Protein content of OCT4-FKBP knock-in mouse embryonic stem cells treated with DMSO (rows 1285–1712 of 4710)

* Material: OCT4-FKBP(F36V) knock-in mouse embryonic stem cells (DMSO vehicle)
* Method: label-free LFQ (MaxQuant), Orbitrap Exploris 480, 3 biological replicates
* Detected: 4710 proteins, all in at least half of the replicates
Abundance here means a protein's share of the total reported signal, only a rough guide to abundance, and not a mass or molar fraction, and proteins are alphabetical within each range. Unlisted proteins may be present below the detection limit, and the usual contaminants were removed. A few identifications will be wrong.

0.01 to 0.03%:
gene	protein_id	description
Acp6	Q8BP40	Lysophosphatidic acid phosphatase type 6
Actr1a	P61164	Alpha-centractin
Adi1	Q99JT9	Acireductone dioxygenase
Adrm1	Q9JKV1	Proteasomal ubiquitin receptor ADRM1
Akap8	Q9DBR0	A-kinase anchor protein 8
Akap9	Q70FJ1	A-kinase anchor protein 9
Aldh1l1	Q8R0Y6	Cytosolic 10-formyltetrahydrofolate dehydrogenase
Anp32e	P97822	Acidic leucine-rich nuclear phosphoprotein 32 family member E
Anxa4	P97429	Annexin A4
Ap1b1	O35643	AP-1 complex subunit beta-1
Ap1m1	P35585	AP-1 complex subunit mu-1
Apoe	P08226	Apolipoprotein E
Aqr	Q8CFQ3	RNA helicase aquarius
Arhgap1	Q5FWK3	Rho GTPase-activating protein 1
Arhgap21	Q6DFV3	Rho GTPase-activating protein 21
Arid1a	A2BH40	AT-rich interactive domain-containing protein 1A
Armc10	Q9D0L7	Armadillo repeat-containing protein 10
Armc6	Q8BNU0	Armadillo repeat-containing protein 6
Arpc2	Q9CVB6	Actin-related protein 2/3 complex subunit 2
Arpc5	Q9CPW4	Actin-related protein 2/3 complex subunit 5
Atp6v1g1	Q9CR51	V-type proton ATPase subunit G 1
Atp6v1h	Q8BVE3	V-type proton ATPase subunit H
Bag6	Q9Z1R2	Large proline-rich protein BAG6
Banf1	O54962	Barrier-to-autointegration factor
Baz2a	Q91YE5	Bromodomain adjacent to zinc finger domain protein 2A
Birc6	O88738	Dual E2 ubiquitin-conjugating enzyme/E3 ubiquitin-protein ligase BIRC6
Bola2	Q8BGS2	BolA-like protein 2
Brd2	Q7JJ13	Bromodomain-containing protein 2
Bst2	Q8R2Q8	Bone marrow stromal antigen 2
Bysl	O54825	Bystin
C1qbp	O35658	Complement component 1 Q subcomponent-binding protein, mitochondrial
Cbr1	P48758	Carbonyl reductase [NADPH] 1
Cep55	Q8BT07	Centrosomal protein of 55 kDa
Chchd4	Q8VEA4	Mitochondrial intermembrane space import and assembly protein 40
Chchd6	Q91VN4	MICOS complex subunit Mic25
Chlsn	Q9CXL3	Cholesin
Clic1	Q9Z1Q5	Chloride intracellular channel protein 1
Clpp	O88696	ATP-dependent Clp protease proteolytic subunit, mitochondrial
Cops4	O88544	COP9 signalosome complex subunit 4
Cops6	O88545	COP9 signalosome complex subunit 6
Cpsf3	Q9QXK7	Cleavage and polyadenylation specificity factor subunit 3
Crebbp	P45481	Histone lysine acetyltransferase CREBBP
Cstf1	Q99LC2	Cleavage stimulation factor subunit 1
Ctnnd1	P30999	Catenin delta-1
Ctsd	P18242	Cathepsin D
Cwc15	Q9JHS9	Spliceosome-associated protein CWC15 homolog
Dcaf13	Q6PAC3	DDB1- and CUL4-associated factor 13
Ddx20	Q9JJY4	Probable ATP-dependent RNA helicase DDX20
Ddx56	Q9D0R4	Probable ATP-dependent RNA helicase DDX56
Dhx36	Q8VHK9	ATP-dependent DNA/RNA helicase DHX36
Diaph1	O08808	Protein diaphanous homolog 1
Dis3	Q9CSH3	Exosome complex exonuclease RRP44
Dnajb11	Q99KV1	DnaJ homolog subfamily B member 11
Dnajc2	P54103	DnaJ homolog subfamily C member 2
Dnm1l	Q8K1M6	Dynamin-1-like protein
Dnm2	P39054	Dynamin-2
Dppa4	Q8CCG4	Developmental pluripotency-associated protein 4
Drg1	P32233	Developmentally-regulated GTP-binding protein 1
Ebp	P70245	3-beta-hydroxysteroid-Delta(8),Delta(7)-isomerase
Edc4	Q3UJB9	Enhancer of mRNA-decapping protein 4
Elp1	Q7TT37	Elongator complex protein 1
Erc1	Q99MI1	ELKS/Rab6-interacting/CAST family member 1
Exosc10	P56960	Exosome complex component 10
Exosc7	Q9D0M0	Exosome complex exonuclease RRP42
FRRS1	Q8K385	Ferric-chelate reductase 1
Fth1	P09528	Ferritin heavy chain
G6pdx	Q00612	Glucose-6-phosphate 1-dehydrogenase X
Gemin5	Q8BX17	Gem-associated protein 5
Gfpt1	P47856	Glutamine--fructose-6-phosphate aminotransferase [isomerizing] 1
Gfus	P23591	GDP-L-fucose synthase
Gga2	Q6P5E6	ADP-ribosylation factor-binding protein GGA2
Glrx5	Q80Y14	Glutaredoxin-related protein 5, mitochondrial
Gmfb	Q9CQI3	Glia maturation factor beta
Gmppb	Q8BTZ7	Mannose-1-phosphate guanylyltransferase catalytic subunit beta
Gna13	P27601	Guanine nucleotide-binding protein subunit alpha-13
Gnb2	P62880	Guanine nucleotide-binding protein G(I)/G(S)/G(T) subunit beta-2
Gng5	Q80SZ7	Guanine nucleotide-binding protein G(I)/G(S)/G(O) subunit gamma-5
Gpx1	P11352	Glutathione peroxidase 1
Gpx4	O70325	Phospholipid hydroperoxide glutathione peroxidase GPX4
Grn	P28798	Progranulin
Grwd1	Q810D6	Glutamate-rich WD repeat-containing protein 1
Gstp1	P19157	Glutathione S-transferase P 1
Gtf3c1	Q8K284	General transcription factor 3C polypeptide 1
Hacd2	Q9D3B1	Very-long-chain (3R)-3-hydroxyacyl-CoA dehydratase 2
Hars1	Q61035	Histidine--tRNA ligase, cytoplasmic
Hdlbp	Q8VDJ3	Vigilin
Heatr3	Q8BQM4	HEAT repeat-containing protein 3
Hmgb3	O54879	High mobility group protein B3
Hmox1	P14901	Heme oxygenase 1
Hnrnpll	Q921F4	Heterogeneous nuclear ribonucleoprotein L-like
Hnrnpul1	Q8VDM6	Heterogeneous nuclear ribonucleoprotein U-like protein 1
Ide	Q9JHR7	Insulin-degrading enzyme
Idh3g	P70404	Isocitrate dehydrogenase [NAD] subunit gamma 1, mitochondrial
Impa1	O55023	Inositol monophosphatase 1
Iqca1l	A6H690	IQ and AAA domain-containing protein 1-like
Itsn1	Q9Z0R4	Intersectin-1
Kdm1a	Q6ZQ88	Lysine-specific histone demethylase 1A
Kgd4	Q9CQX8	Alpha-ketoglutarate dehydrogenase component 4
Kif11	Q6P9P6	Kinesin-like protein KIF11
Ktn1	Q61595	Kinectin
Larp1	Q6ZQ58	La-related protein 1
Larp4	Q8BWW4	La-related protein 4
Lin28a	Q8K3Y3	Protein lin-28 homolog A
Lrrc47	Q505F5	Leucine-rich repeat-containing protein 47
Lta4h	P24527	Leukotriene A-4 hydrolase
Luc7l2	Q7TNC4	Putative RNA-binding protein Luc7-like 2
Map1s	Q8C052	Microtubule-associated protein 1S
Maz	P56671	Myc-associated zinc finger protein
Mcmbp	Q8R3C0	Mini-chromosome maintenance complex-binding protein
Med14	A2ABV5	Mediator of RNA polymerase II transcription subunit 14
Mlf2	Q99KX1	Myeloid leukemia factor 2
Mrpl15	Q9CPR5	Large ribosomal subunit protein uL15m
Mrps30	Q9D0G0	Large ribosomal subunit protein mL65
Mtf2	Q02395	Metal-response element-binding transcription factor 2
Mtpn	P62774	Myotrophin
Naa25	Q8BWZ3	N-alpha-acetyltransferase 25, NatB auxiliary subunit
Nampt	Q99KQ4	Nicotinamide phosphoribosyltransferase
Nans	Q99J77	N-acetylneuraminate-9-phosphate synthase
Ndufs6	P52503	NADH dehydrogenase [ubiquinone] iron-sulfur protein 6, mitochondrial
Nipbl	Q6KCD5	Nipped-B-like protein
Nomo1	Q6GQT9	BOS complex subunit NOMO1
Nub1	P54729	NEDD8 ultimate buster 1
Nucb1	Q02819	Nucleobindin-1
Nudt16l1	Q8VHN8	Tudor-interacting repair regulator protein
Nudt4	Q8R2U6	Diphosphoinositol polyphosphate phosphohydrolase 2
Nup133	Q8R0G9	Nuclear pore complex protein Nup133
Nup155	Q99P88	Nuclear pore complex protein Nup155
Nup210	Q9QY81	Nuclear pore membrane glycoprotein 210
Nup37	Q9CWU9	Nucleoporin Nup37
Oga	Q9EQQ9	Protein O-GlcNAcase
Oxsr1	Q6P9R2	Serine/threonine-protein kinase OSR1
Pafah1b1	P63005	Platelet-activating factor acetylhydrolase IB subunit beta
Pald1	P70261	Paladin
Pelp1	Q9DBD5	Proline-, glutamic acid- and leucine-rich protein 1
Pgm3	Q9CYR6	Phosphoacetylglucosamine mutase
Plcg1	Q62077	1-phosphatidylinositol 4,5-bisphosphate phosphodiesterase gamma-1
Plrg1	Q922V4	Pleiotropic regulator 1
Pmpcb	Q9CXT8	Mitochondrial-processing peptidase subunit beta
Pno1	Q9CPS7	RNA-binding protein PNO1
Polr2a	P08775	DNA-directed RNA polymerase II subunit RPB1
Ppan	Q91YU8	Suppressor of SWI4 1 homolog
Ppp2r2a	Q6P1F6	Serine/threonine-protein phosphatase 2A 55 kDa regulatory subunit B alpha isoform
Ppp6c	Q9CQR6	Serine/threonine-protein phosphatase 6 catalytic subunit
Prmt7	Q922X9	Protein arginine N-methyltransferase 7
Prpsap2	Q8R574	Phosphoribosyl pyrophosphate synthase-associated protein 2
Psme2	P97372	Proteasome activator complex subunit 2
Pwp2	Q8BU03	Periodic tryptophan protein 2 homolog
Pygb	Q8CI94	Glycogen phosphorylase, brain form
Qki	Q9QYS9	KH domain-containing RNA-binding protein QKI
Rab18	P35293	Ras-related protein Rab-18
Rab2a	P53994	Ras-related protein Rab-2A
Ranbp3	Q9CT10	Ran-binding protein 3
Rbm10	Q99KG3	RNA-binding protein 10
Rcn1	Q05186	Reticulocalbin-1
Rfc2	Q9WUK4	Replication factor C subunit 2
Rfc4	Q99J62	Replication factor C subunit 4
Rhox5	P52651	Homeobox protein Rhox5
Rnaseh2b	Q80ZV0	Ribonuclease H2 subunit B
Rnf2	Q9CQJ4	E3 ubiquitin-protein ligase RING2
Rnmt	Q9D0L8	mRNA cap guanine-N(7) methyltransferase
Rpp30	O88796	Ribonuclease P protein subunit p30
Sall1	Q9ER74	Sal-like protein 1
Sall4	Q8BX22	Sal-like protein 4
Sap30	O88574	Histone deacetylase complex subunit SAP30
Sar1a	P36536	Small COPII coat GTPase SAR1A
Scamp1	Q8K021	Secretory carrier-associated membrane protein 1
Scd1	P13516	Acyl-CoA desaturase 1
Sec22b	O08547	Vesicle-trafficking protein SEC22b
Sec23b	Q9D662	Protein transport protein Sec23B
Sec31a	Q3UPL0	Protein transport protein Sec31A
Selenoh	Q3UQA7	Selenoprotein H
Serpinb6	Q60854	Serpin B6
Sharpin	Q91WA6	Sharpin
Slc2a1	P17809	Solute carrier family 2, facilitated glucose transporter member 1
Slc6a6	O35316	Sodium- and chloride-dependent taurine transporter
Smarcb1	Q9Z0H3	SWI/SNF-related matrix-associated actin-dependent regulator of chromatin subfamily B member 1
Smarcd1	Q61466	SWI/SNF-related matrix-associated actin-dependent regulator of chromatin subfamily D member 1
Smarce1	O54941	SWI/SNF-related matrix-associated actin-dependent regulator of chromatin subfamily E member 1
Smndc1	Q8BGT7	Survival of motor neuron-related-splicing factor 30
Smpd4	Q6ZPR5	Sphingomyelin phosphodiesterase 4
Son	Q9QX47	Protein SON
Sucla2	Q9Z2I9	Succinate--CoA ligase [ADP-forming] subunit beta, mitochondrial
Tfam	P40630	Transcription factor A, mitochondrial
Tial1	P70318	Nucleolysin TIAR
Timm13	P62075	Mitochondrial import inner membrane translocase subunit Tim13
Tmem11	Q8BK08	Transmembrane protein 11, mitochondrial
Tpd52l2	Q9CYZ2	Tumor protein D54
Tpp1	O89023	Tripeptidyl-peptidase 1
Tra2a	Q6PFR5	Transformer-2 protein homolog alpha
Trip13	Q3UA06	Pachytene checkpoint protein 2 homolog
Trmt61a	Q80XC2	tRNA (adenine(58)-N(1))-methyltransferase catalytic subunit TRMT61A
Tsr1	Q5SWD9	Pre-rRNA-processing protein TSR1 homolog
Ttc1	Q91Z38	Tetratricopeptide repeat protein 1
Tyms	P07607	Thymidylate synthase
Ube2k	P61087	Ubiquitin-conjugating enzyme E2 K
Ube2z	Q3UE37	Ubiquitin-conjugating enzyme E2 Z
Ubqln1	Q8R317	Ubiquilin-1
Ubxn7	Q6P5G6	UBX domain-containing protein 7
Uck1	P52623	Uridine-cytidine kinase 1
Usp39	Q3TIX9	Ubiquitin carboxyl-terminal hydrolase 39
Utp14a	Q640M1	U3 small nucleolar RNA-associated protein 14 homolog A
Vat1	Q62465	Synaptic vesicle membrane protein VAT-1 homolog
Vps25	Q9CQ80	Vacuolar protein-sorting-associated protein 25
Vps4b	P46467	Vacuolar protein sorting-associated protein 4B
Wdr18	Q4VBE8	WD repeat-containing protein 18
Wdr3	Q8BHB4	WD repeat-containing protein 3
Wdr75	Q3U821	WD repeat-containing protein 75
Wnk1	P83741	Serine/threonine-protein kinase WNK1
Xpnpep1	Q6P1B1	Xaa-Pro aminopeptidase 1
Xrcc5	P27641	X-ray repair cross-complementing protein 5
Xrcc6	P23475	X-ray repair cross-complementing protein 6
Yme1l1	O88967	ATP-dependent zinc metalloprotease YME1L1
Ythdc1	E9Q5K9	YTH domain-containing protein 1
Zfr	O88532	Zinc finger RNA-binding protein
Zmat2	Q9CPW7	Zinc finger matrin-type protein 2
Zwint	Q9CQU5	Outer kinetochore KNL1 complex subunit ZWINT

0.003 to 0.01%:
gene_name	protein_id	protein_name
Abcb6	Q9DC29	ATP-binding cassette sub-family B member 6
Acot7	Q91V12	Cytosolic acyl coenzyme A thioester hydrolase
Acsl3	Q9CZW4	Fatty acid CoA ligase Acsl3
Adk	P55264	Adenosine kinase
Adnp	Q9Z103	Activity-dependent neuroprotector homeobox protein
Adpgk	Q8VDL4	ADP-dependent glucokinase
Afg3l2	Q8JZQ2	Mitochondrial inner membrane m-AAA protease component AFG3L2
Agfg1	Q8K2K6	Arf-GAP domain and FG repeat-containing protein 1
Agk	Q9ESW4	Acylglycerol kinase, mitochondrial
Ahcyl1	Q80SW1	S-adenosylhomocysteine hydrolase-like protein 1
Anxa11	P97384	Annexin A11
Ap2s1	P62743	AP-2 complex subunit sigma
Arl3	Q9WUL7	ADP-ribosylation factor-like protein 3
Aspscr1	Q8VBT9	Tether containing UBX domain for GLUT4
Atad1	Q9D5T0	Outer mitochondrial transmembrane helix translocase
Atrx	Q61687	Transcriptional regulator ATRX
Basp1	Q91XV3	Brain acid soluble protein 1
Baz1b	Q9Z277	Tyrosine-protein kinase BAZ1B
Bcl2l13	P59017	Bcl-2-like protein 13
Bud31	Q6PGH1	Protein BUD31 homolog
Capg	P24452	Macrophage-capping protein
Capn1	O35350	Calpain-1 catalytic subunit
Capza1	P47753	F-actin-capping protein subunit alpha-1
Ccar1	Q8CH18	Cell division cycle and apoptosis regulator protein 1
Ccdc47	Q9D024	PAT complex subunit CCDC47
Ccdc86	Q9JJ89	Coiled-coil domain-containing protein 86
Cdc73	Q8JZM7	Parafibromin
Cebpz	P53569	CCAAT/enhancer-binding protein zeta
Cherp	Q8CGZ0	Calcium homeostasis endoplasmic reticulum protein
Chmp2a	Q9DB34	Charged multivesicular body protein 2a
Chmp3	Q9CQ10	Charged multivesicular body protein 3
Ckap5	A2AGT5	Cytoskeleton-associated protein 5
Cks1b	P61025	Cyclin-dependent kinases regulatory subunit 1
Cks2	P56390	Cyclin-dependent kinases regulatory subunit 2
Clint1	Q99KN9	Clathrin interactor 1
Clns1a	Q61189	Methylosome subunit pICln
Cluh	Q5SW19	Clustered mitochondria protein homolog
Cmtm7	Q9ESD6	CKLF-like MARVEL transmembrane domain-containing protein 7
Coa7	Q921H9	Cytochrome c oxidase assembly factor 7
Cops7a	Q9CZ04	COP9 signalosome complex subunit 7a
Cox6b1	P56391	Cytochrome c oxidase subunit 6B1
Cpne3	Q8BT60	Copine-3
Cpsf7	Q8BTV2	Cleavage and polyadenylation specificity factor subunit 7
Cpt1a	P97742	Carnitine O-palmitoyltransferase 1, liver isoform
Creb1	Q01147	Cyclic AMP-responsive element-binding protein 1
Crmp1	P97427	Dihydropyrimidinase-related protein 1
Csnk1a1	Q8BK63	Casein kinase I isoform alpha
Ctnnbl1	Q9CWL8	Beta-catenin-like protein 1
Czib	Q8BHG2	CXXC motif containing zinc binding protein
Dbnl	Q62418	Drebrin-like protein
Dctn2	Q99KJ8	Dynactin subunit 2
Ddah1	Q9CWS0	N(G),N(G)-dimethylarginine dimethylaminohydrolase 1
Ddi2	A2ADY9	Protein DDI1 homolog 2
Ddx46	Q569Z5	Probable ATP-dependent RNA helicase DDX46
Ddx54	Q8K4L0	ATP-dependent RNA helicase DDX54
Degs1	O09005	Sphingolipid delta(4)-desaturase DES1
Dhcr24	Q8VCH6	Delta(24)-sterol reductase
Dhx29	Q6PGC1	ATP-dependent RNA helicase DHX29
Dnajb1	Q9QYJ3	DnaJ homolog subfamily B member 1
Dnajb6	O54946	DnaJ homolog subfamily B member 6
Dnajc11	Q5U458	DnaJ homolog subfamily C member 11
Dnph1	Q80VJ3	5-hydroxymethyl-dUMP N-hydrolase
Dnttip2	Q8R2M2	Deoxynucleotidyltransferase terminal-interacting protein 2
Dpysl2	O08553	Dihydropyrimidinase-related protein 2
Drg2	Q9QXB9	Developmentally-regulated GTP-binding protein 2
Dync1i2	O88487	Cytoplasmic dynein 1 intermediate chain 2
Eea1	Q8BL66	Early endosome antigen 1
Eefsec	Q9JHW4	Selenocysteine-specific elongation factor
Efl1	Q8C0D5	Elongation factor-like GTPase 1
Eif1ad	Q3THJ3	Probable RNA-binding protein EIF1AD
Eif2b5	Q8CHW4	Translation initiation factor eIF2B subunit epsilon
Eif4ebp1	Q60876	Eukaryotic translation initiation factor 4E-binding protein 1
Elp2	Q91WG4	Elongator complex protein 2
Eml4	Q3UMY5	Echinoderm microtubule-associated protein-like 4
Eny2	Q9JIX0	Transcription and mRNA export factor ENY2
Epb41l2	O70318	Band 4.1-like protein 2
Eps15l1	Q60902	Epidermal growth factor receptor substrate 15-like 1
Esf1	Q3V1V3	ESF1 homolog
Esrrb	Q61539	Steroid hormone receptor ERR2
Exosc1	Q9DAA6	Exosome complex component CSL4
Exosc9	Q9JHI7	Exosome complex component RRP45
Ezh2	Q61188	Histone-lysine N-methyltransferase EZH2
Fabp5	Q05816	Fatty acid-binding protein 5
Fam162a	Q9D6U8	Protein FAM162A
Fermt2	Q8CIB5	Fermitin family homolog 2
Fmr1	P35922	Fragile X messenger ribonucleoprotein 1
Fn1	P11276	Fibronectin
Gfer	P56213	FAD-linked sulfhydryl oxidase ALR
Gigyf2	Q6Y7W8	GRB10-interacting GYF protein 2
Gldc	Q91W43	Glycine dehydrogenase (decarboxylating), mitochondrial
Glipr2	Q9CYL5	Golgi-associated plant pathogenesis-related protein 1
Glyr1	Q922P9	Cytokine-like nuclear factor N-PAC
Gnpda1	O88958	Glucosamine-6-phosphate deaminase 1
Gpd2	Q64521	Glycerol-3-phosphate dehydrogenase, mitochondrial
Gps1	Q99LD4	COP9 signalosome complex subunit 1
Grb2	Q60631	Growth factor receptor-bound protein 2
Gtf2e2	Q9D902	General transcription factor IIE subunit 2
Gtf2f1	Q3THK3	General transcription factor IIF subunit 1
Herc2	Q4U2R1	E3 ubiquitin-protein ligase HERC2
Hmgcl	P38060	Hydroxymethylglutaryl-CoA lyase, mitochondrial
Hmgn5	Q9JL35	High mobility group nucleosome-binding domain-containing protein 5
Hmmr	Q00547	Hyaluronan mediated motility receptor
Hpf1	Q8CFE2	Histone PARylation factor 1
Iars2	Q8BIJ6	Isoleucine--tRNA ligase, mitochondrial
Jagn1	Q5XKN4	Protein jagunal homolog 1
Kif15	Q6P9L6	Kinesin-like protein KIF15
Kif2c	Q922S8	Kinesin-like protein KIF2C
Kif4	P33174	Chromosome-associated kinesin KIF4
Kmt2a	P55200	Histone-lysine N-methyltransferase 2A
Larp7	Q05CL8	La-related protein 7
Lig3	P97386	DNA ligase 3
Lonp1	Q8CGK3	Lon protease homolog, mitochondrial
Lss	Q8BLN5	Lanosterol synthase
Macroh2a2	Q8CCK0	Core histone macro-H2A.2
Map1b	P14873	Microtubule-associated protein 1B
Mdc1	Q5PSV9	Mediator of DNA damage checkpoint protein 1
Metap1	Q8BP48	Methionine aminopeptidase 1
Mocs3	A2BDX3	Adenylyltransferase and sulfurtransferase MOCS3
Mrpl12	Q9DB15	Large ribosomal subunit protein bL12m
Mrps31	Q61733	Small ribosomal subunit protein mS31
Mrps9	Q9D7N3	Small ribosomal subunit protein uS9m
Mta1	Q8K4B0	Metastasis-associated protein MTA1
Mtch1	Q791T5	Mitochondrial carrier homolog 1
Myh10	Q61879	Myosin-10
Ncbp2	Q9CQ49	Nuclear cap-binding protein subunit 2
Nckap1	P28660	Nck-associated protein 1
Ndufa9	Q9DC69	NADH dehydrogenase [ubiquinone] 1 alpha subcomplex subunit 9, mitochondrial
Ndufb11	O09111	NADH dehydrogenase [ubiquinone] 1 beta subcomplex subunit 11, mitochondrial
Ndufs1	Q91VD9	NADH-ubiquinone oxidoreductase 75 kDa subunit, mitochondrial
Necap1	Q9CR95	Adaptin ear-binding coat-associated protein 1
Ngdn	Q9DB96	Neuroguidin
Nherf1	P70441	Na(+)/H(+) exchange regulatory cofactor NHE-RF1
Nit2	Q9JHW2	Omega-amidase NIT2
Noc3l	Q8VI84	Nucleolar complex protein 3 homolog
Nol6	Q8R5K4	Nucleolar protein 6
Nudt5	Q9JKX6	ADP-sugar pyrophosphatase
Nup35	Q8R4R6	Nucleoporin NUP35
Nup88	Q8CEC0	Nuclear pore complex protein Nup88
Nvl	Q9DBY8	Nuclear valosin-containing protein-like
Paip1	Q8VE62	Polyadenylate-binding protein-interacting protein 1
Pak1ip1	Q9DCE5	p21-activated protein kinase-interacting protein 1
Pdcd6ip	Q9WU78	Programmed cell death 6-interacting protein
Pgls	Q9CQ60	6-phosphogluconolactonase
Pgm2	Q7TSV4	Phosphopentomutase
Pin4	Q9CWW6	Peptidyl-prolyl cis-trans isomerase NIMA-interacting 4
Pmpca	Q9DC61	Mitochondrial-processing peptidase subunit alpha
Pnkp	Q9JLV6	Bifunctional polynucleotide phosphatase/kinase
Polr1a	O35134	DNA-directed RNA polymerase I subunit RPA1
Polr2c	P97760	DNA-directed RNA polymerase II subunit RPB3
Ppm1a	P49443	Protein phosphatase 1A
Ppm1b	P36993	Protein phosphatase 1B
Ppp1r7	Q3UM45	Protein phosphatase 1 regulatory subunit 7
Ppp4r3a	Q6P2K6	Serine/threonine-protein phosphatase 4 regulatory subunit 3A
Ppp4r4	Q8C0Y0	Serine/threonine-protein phosphatase 4 regulatory subunit 4
Ppwd1	Q8CEC6	Peptidylprolyl isomerase domain and WD repeat-containing protein 1
Prkar2a	P12367	cAMP-dependent protein kinase type II-alpha regulatory subunit
Prpf38a	Q4FK66	Pre-mRNA-splicing factor 38A
Prpsap1	Q9D0M1	Phosphoribosyl pyrophosphate synthase-associated protein 1
Prrc2b	Q7TPM1	Protein PRRC2B
Psmd5	Q8BJY1	26S proteasome non-ATPase regulatory subunit 5
Psmd9	Q9CR00	26S proteasome non-ATPase regulatory subunit 9
Psmg1	Q9JK23	Proteasome assembly chaperone 1
Pum1	Q80U78	Pumilio homolog 1
Rad21	Q61550	Double-strand-break repair protein rad21 homolog
Rad50	P70388	DNA repair protein RAD50
Raf1	Q99N57	RAF proto-oncogene serine/threonine-protein kinase
Ralb	Q9JIW9	Ras-related protein Ral-B
Rbfox2/Rbfox1/Rbfox3	Q8BP71	RNA binding protein fox-1 homolog 2
Rbm28	Q8CGC6	RNA-binding protein 28
Rbpj	P31266	Recombining binding protein suppressor of hairless
Rfc5	Q9D0F6	Replication factor C subunit 5
Rnaseh2a	Q9CWY8	Ribonuclease H2 subunit A
Sart1	Q9Z315	U4/U6.U5 tri-snRNP-associated protein 1
Scp2	P32020	Sterol carrier protein 2
Sec23a	Q01405	Protein transport protein Sec23A
Sec62	Q8BU14	Translocation protein SEC62
Sf3b4	Q8QZY9	Splicing factor 3B subunit 4
Sfxn1	Q99JR1	Sideroflexin-1
Sh3gl2	Q62420	Endophilin-A1
Slc12a7	Q9WVL3	Solute carrier family 12 member 7
Smap	Q9R0P4	Small acidic protein
Smg6	P61406	Telomerase-binding protein EST1A
Sms	P97355	Spermine synthase
Snapc4	Q8BP86	snRNA-activating protein complex subunit 4
Snf8	Q9CZ28	Vacuolar-sorting protein SNF8
Spcs2	Q9CYN2	Signal peptidase complex subunit 2
Srp54	P14576	Signal recognition particle subunit SRP54
Stat3	P42227	Signal transducer and activator of transcription 3
Sumo3	Q9Z172	Small ubiquitin-related modifier 3
Surf6	P70279	Surfeit locus protein 6
Tbl1x	Q9QXE7	F-box-like/WD repeat-containing protein TBL1X
Tex10	Q3URQ0	Testis-expressed protein 10
Thyn1	Q91YJ3	Thymocyte nuclear protein 1
Timm8b	P62077	Mitochondrial import inner membrane translocase subunit Tim8 B
Tm9sf2	P58021	Transmembrane 9 superfamily member 2
Tmem43	Q9DBS1	Transmembrane protein 43
Tmem9	Q9CR23	Proton-transporting V-type ATPase complex assembly regulator TMEM9
Tomm22	Q9CPQ3	Mitochondrial import receptor subunit TOM22 homolog
Trim71	Q1PSW8	E3 ubiquitin-protein ligase TRIM71
Twf1	Q91YR1	Twinfilin-1
Uba6	Q8C7R4	Ubiquitin-like modifier-activating enzyme 6
Ubqln2	Q9QZM0	Ubiquilin-2
Ubqln4	Q99NB8	Ubiquilin-4
Ubr7	Q8BU04	Putative E3 ubiquitin-protein ligase UBR7
Ufc1	Q9CR09	Ubiquitin-fold modifier-conjugating enzyme 1
Uggt1	Q6P5E4	UDP-glucose:glycoprotein glucosyltransferase 1
Usp10	P52479	Ubiquitin carboxyl-terminal hydrolase 10
Usp48	Q3V0C5	Ubiquitin carboxyl-terminal hydrolase 48
Utp20	Q5XG71	Small subunit processome component 20 homolog
Zc3h14	Q8BJ05	Zinc finger CCCH domain-containing protein 14
Zpr1	Q62384	Zinc finger protein ZPR1
Zranb2	Q9R020	Zinc finger Ran-binding domain-containing protein 2